Zymomonas mobilis ZM4 one hour into ammonium depletion versus ammonium-replete cultures

Zymomonas mobilis cultures with limited ammonium were followed as they ran out of it and began fixing N2 with a molybdenum nitrogenase. One hour after the first sample, they were compared with cultures growing on 15 mM ammonium. Nitrogenase is rich in iron-sulfur clusters, so iron supply becomes important when it is induced.

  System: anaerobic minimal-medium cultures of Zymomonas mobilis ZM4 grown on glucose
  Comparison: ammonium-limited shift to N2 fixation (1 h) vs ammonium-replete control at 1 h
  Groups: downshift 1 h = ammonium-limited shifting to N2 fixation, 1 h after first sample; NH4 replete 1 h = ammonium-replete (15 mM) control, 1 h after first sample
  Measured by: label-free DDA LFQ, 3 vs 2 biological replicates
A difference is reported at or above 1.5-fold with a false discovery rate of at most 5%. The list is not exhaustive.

Of 1672 proteins tested, 40 were higher and 51 lower in “downshift 1 h” than in “NH4 replete 1 h”.

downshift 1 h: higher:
{"gene name": "ZMO1631", "protein": "TonB-dependent siderophore receptor", "factor": "47×", "replicates agreeing": "3/3"}
{"gene name": "ZMO1822", "protein": "TonB-dependent siderophore receptor", "factor": "21×", "replicates agreeing": "3/3"}
{"gene name": "ZMO0795", "protein": "TonB-dependent receptor plug", "factor": "19×", "replicates agreeing": "3/3"}
{"gene name": "ZMO2009", "protein": "DUF465 domain-containing protein", "factor": "14×", "replicates agreeing": "3/3"}
{"gene name": "ZMO1832", "protein": "Iron-sulfur cluster assembly accessory protein", "factor": "9.5×", "replicates agreeing": "3/3"}
{"gene name": "ZMO1833", "protein": "Nitrogen-fixing NifU domain protein", "factor": "7.1×", "replicates agreeing": "3/3"}
{"gene name": "ZMO1851", "protein": "Flavodoxin", "factor": "5.1×", "replicates agreeing": "3/3"}
{"gene name": "ZMO0380", "protein": "Portal protein", "factor": "3.7×", "replicates agreeing": "3/3"}
{"gene name": "ZMO0902", "protein": "TonB-dependent receptor", "factor": "3.6×", "replicates agreeing": "3/3"}
{"gene name": "ZMO1835", "protein": "Homocitrate synthase", "factor": "2.7×", "replicates agreeing": "3/3"}
{"gene name": "ZMO1352", "protein": "Inner membrane protein YbhL", "factor": "2.4×", "replicates agreeing": "3/3"}
{"gene name": "ZMO1540", "protein": "FeoA family protein", "factor": "2.4×", "replicates agreeing": "3/3"}
{"gene name": "ZMO1819", "protein": "NifZ family protein", "factor": "2.3×", "replicates agreeing": "3/3"}
{"gene name": "ZMO1382", "protein": "Aminotransferase class-III", "factor": "2.2×", "replicates agreeing": "3/3"}
{"gene name": "ZMO0560", "protein": "Aminotransferase class I and II", "factor": "2.2×", "replicates agreeing": "3/3"}
{"gene name": "ZMO1848", "protein": "Periplasmic binding protein", "factor": "2.2×", "replicates agreeing": "3/3"}
{"gene name": "ZMO1817", "protein": "FeMo cofactor biosynthesis protein NifB", "factor": "2.2×", "replicates agreeing": "3/3"}
{"gene name": "nifW", "protein": "Nitrogenase-stabilizing/protective protein NifW", "factor": "2.1×", "replicates agreeing": "3/3"}
{"gene name": "ZMO1846", "protein": "ABC transporter related protein", "factor": "2.1×", "replicates agreeing": "3/3"}
{"gene name": "ZMO1815", "protein": "TonB-dependent siderophore receptor", "factor": "2×", "replicates agreeing": "3/3"}
{"gene name": "ZMO1816", "protein": "Nif-specific regulatory protein", "factor": "2×", "replicates agreeing": "3/3"}
{"gene name": "ZMO1380", "protein": "Transcriptional regulator, AraC family", "factor": "2×", "replicates agreeing": "3/3"}
{"gene name": "ZMO1043", "protein": "LemA family protein", "factor": "1.9×", "replicates agreeing": "3/3"}
{"gene name": "ZMO1834", "protein": "Cysteine desulfurase", "factor": "1.8×", "replicates agreeing": "3/3"}
{"gene name": "ZMO1541", "protein": "Ferrous iron transport protein B", "factor": "1.8×", "replicates agreeing": "3/3"}
{"gene name": "ZMO1298", "protein": "TonB-dependent receptor plug", "factor": "1.8×", "replicates agreeing": "3/3"}
{"gene name": "ZMO1754", "protein": "Aldehyde Dehydrogenase", "factor": "1.8×", "replicates agreeing": "3/3"}
{"gene name": "ZMO1824", "protein": "Nitrogenase protein alpha chain", "factor": "1.8×", "replicates agreeing": "3/3"}
{"gene name": "ZMO0389", "protein": "Constituent protein", "factor": "1.7×", "replicates agreeing": "3/3"}
{"gene name": "ZMO1837", "protein": "Putative pyrophosphorylase ModD", "factor": "1.7×", "replicates agreeing": "3/3"}
{"gene name": "ZMO1291", "protein": "Peptidase S10 serine carboxypeptidase", "factor": "1.7×", "replicates agreeing": "3/3"}
{"gene name": "ZMO0132", "protein": "Sel1 domain protein repeat-containing protein", "factor": "1.7×", "replicates agreeing": "3/3"}
{"gene name": "ZMO1264", "protein": "Mandelate racemase/muconate lactonizing protein", "factor": "1.7×", "replicates agreeing": "3/3"}
{"gene name": "nifH", "protein": "Nitrogenase iron protein", "factor": "1.7×", "replicates agreeing": "3/3"}
{"gene name": "ZMO0398", "protein": "Uncharacterized protein", "factor": "1.6×", "replicates agreeing": "3/3"}
{"gene name": "ssuB", "protein": "Aliphatic sulfonates import ATP-binding protein SsuB", "factor": "1.6×", "replicates agreeing": "3/3"}
{"gene name": "ZMO1265", "protein": "Metal-binding protein", "factor": "1.5×", "replicates agreeing": "3/3"}
{"gene name": "ZMO1820", "protein": "Nitrogen fixation protein FixT", "factor": "1.5×", "replicates agreeing": "3/3"}
{"gene name": "hisB", "protein": "Imidazoleglycerol-phosphate dehydratase", "factor": "1.5×", "replicates agreeing": "3/3"}
{"gene name": "ZMO0395", "protein": "Uncharacterized protein", "factor": "1.5×", "replicates agreeing": "3/3"}

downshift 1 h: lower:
{"gene or accession": "ZMO1020", "description": "ornithine decarboxylase", "factor": "63×", "replicates agreeing": "3/3"}
{"gene or accession": "ZMO0604", "description": "Flagellin domain protein", "factor": "6.3×", "replicates agreeing": "3/3"}
{"gene or accession": "ZMO0469", "description": "Uncharacterized protein", "factor": "3.6×", "replicates agreeing": "3/3"}
{"gene or accession": "ZMO0508", "description": "GCN5-related N-acetyltransferase", "factor": "3.6×", "replicates agreeing": "3/3"}
{"gene or accession": "ZMO1607", "description": "Septum formation initiator", "factor": "3×", "replicates agreeing": "3/3"}
{"gene or accession": "ZMO0606", "description": "Flagellar protein FlgJ N-terminal domain-containing protein", "factor": "3×", "replicates agreeing": "3/3"}
{"gene or accession": "ZMO1530", "description": "KpsF/GutQ family protein", "factor": "2.9×", "replicates agreeing": "3/3"}
{"gene or accession": "ZMO1242", "description": "Uncharacterized protein ZMO1242", "factor": "2.8×", "replicates agreeing": "3/3"}
{"gene or accession": "ZMO0824", "description": "Uncharacterized protein", "factor": "2.8×", "replicates agreeing": "3/3"}
{"gene or accession": "ZMOp331", "description": "", "factor": "2.5×", "replicates agreeing": "3/3"}
{"gene or accession": "ZMO0069", "description": "Major tail tube protein", "factor": "2.5×", "replicates agreeing": "3/3"}
{"gene or accession": "ZMOp217", "description": "", "factor": "2.5×", "replicates agreeing": "2/2"}
{"gene or accession": "ZMO1490", "description": "Outer membrane protein beta-barrel domain-containing protein", "factor": "2.2×", "replicates agreeing": "3/3"}
{"gene or accession": "ZMO1198", "description": "5-aminolevulinate synthase", "factor": "2.2×", "replicates agreeing": "3/3"}
{"gene or accession": "ZMO1026", "description": "Uncharacterized protein", "factor": "2.2×", "replicates agreeing": "3/3"}
{"gene or accession": "ZMO1545", "description": "Heat shock protein DnaJ domain protein", "factor": "2.1×", "replicates agreeing": "3/3"}
{"gene or accession": "dxs1", "description": "1-deoxy-D-xylulose-5-phosphate synthase 1", "factor": "2.1×", "replicates agreeing": "3/3"}
{"gene or accession": "cheD", "description": "Probable chemoreceptor glutamine deamidase CheD", "factor": "2.1×", "replicates agreeing": "3/3"}
{"gene or accession": "ZMO1417", "description": "DEAD/DEAH box helicase domain protein", "factor": "2.1×", "replicates agreeing": "3/3"}
{"gene or accession": "ZMO0208", "description": "GCN5-related N-acetyltransferase", "factor": "2×", "replicates agreeing": "3/3"}
{"gene or accession": "ZMOp430", "description": "", "factor": "2×", "replicates agreeing": "3/3"}
{"gene or accession": "ZMOp211", "description": "", "factor": "2×", "replicates agreeing": "3/3"}
{"gene or accession": "ZMO0605", "description": "Flagellar hook-associated protein 1", "factor": "1.9×", "replicates agreeing": "3/3"}
{"gene or accession": "ZMOp421", "description": "", "factor": "1.9×", "replicates agreeing": "3/3"}
{"gene or accession": "ZMO0996", "description": "MscS Mechanosensitive ion channel", "factor": "1.8×", "replicates agreeing": "3/3"}
{"gene or accession": "tilS", "description": "tRNA(Ile)-lysidine synthase", "factor": "1.8×", "replicates agreeing": "3/3"}
{"gene or accession": "ZMO1354", "description": "OmpA/MotB domain protein", "factor": "1.8×", "replicates agreeing": "3/3"}
{"gene or accession": "dxs2", "description": "1-deoxy-D-xylulose-5-phosphate synthase 2", "factor": "1.8×", "replicates agreeing": "3/3"}
{"gene or accession": "ZMO0979", "description": "TonB-dependent receptor", "factor": "1.8×", "replicates agreeing": "3/3"}
{"gene or accession": "ZMO0133", "description": "Sel1 domain protein repeat-containing protein", "factor": "1.7×", "replicates agreeing": "3/3"}
{"gene or accession": "ZMO0638", "description": "Uncharacterized protein", "factor": "1.7×", "replicates agreeing": "3/3"}
{"gene or accession": "ZMO0612", "description": "Basal-body rod modification protein FlgD", "factor": "1.7×", "replicates agreeing": "3/3"}
{"gene or accession": "ZMO0243", "description": "Uncharacterized protein", "factor": "1.7×", "replicates agreeing": "3/3"}
{"gene or accession": "ZMO1860", "description": "VIT family protein", "factor": "1.7×", "replicates agreeing": "3/3"}
{"gene or accession": "ZMO1117", "description": "Glutamate synthase [NADPH] large chain", "factor": "1.7×", "replicates agreeing": "3/3"}
{"gene or accession": "ZMOp308", "description": "", "factor": "1.6×", "replicates agreeing": "3/3"}
{"gene or accession": "ZMOp226", "description": "", "factor": "1.6×", "replicates agreeing": "3/3"}
{"gene or accession": "ZMO1685", "description": "D-3-phosphoglycerate dehydrogenase", "factor": "1.6×", "replicates agreeing": "3/3"}
{"gene or accession": "ZMOp121", "description": "", "factor": "1.6×", "replicates agreeing": "3/3"}
{"gene or accession": "ZMO1186", "description": "Lytic transglycosylase catalytic", "factor": "1.6×", "replicates agreeing": "3/3"}
{"gene or accession": "ZMO0639", "description": "Uncharacterized protein", "factor": "1.6×", "replicates agreeing": "3/3"}
{"gene or accession": "ZMO0613", "description": "Flagellar basal-body rod protein FlgC", "factor": "1.6×", "replicates agreeing": "3/3"}
{"gene or accession": "ZMO1684", "description": "phosphoserine transaminase", "factor": "1.6×", "replicates agreeing": "3/3"}
{"gene or accession": "ZMO1622", "description": "", "factor": "1.6×", "replicates agreeing": "3/3"}
{"gene or accession": "ZMO1116", "description": "Glutamate synthase, small subunit", "factor": "1.6×", "replicates agreeing": "3/3"}
{"gene or accession": "ZMO1057", "description": "GCN5-related N-acetyltransferase", "factor": "1.5×", "replicates agreeing": "3/3"}
{"gene or accession": "ZMO0610", "description": "Flagellar basal-body rod protein FlgF", "factor": "1.5×", "replicates agreeing": "3/3"}
{"gene or accession": "ZMOp332", "description": "", "factor": "1.5×", "replicates agreeing": "3/3"}
{"gene or accession": "ZMO0221", "description": "Transcriptional regulator, CarD family", "factor": "1.5×", "replicates agreeing": "3/3"}
{"gene or accession": "ZMO1440", "description": "Porin domain-containing protein", "factor": "1.5×", "replicates agreeing": "3/3"}
{"gene or accession": "ZMO0877", "description": "Uncharacterized protein", "factor": "1.5×", "replicates agreeing": "3/3"}

The largest increases are TonB-dependent siderophore receptors (up to 47-fold); flavodoxin and the FeoA and FeoB ferrous iron transporters are also higher. This points to iron uptake rising alongside early nif proteins. Ornithine decarboxylase drops about 63-fold, and flagellar proteins and both deoxyxylulose 5-phosphate synthases, which begin the MEP isoprenoid pathway, are also lower.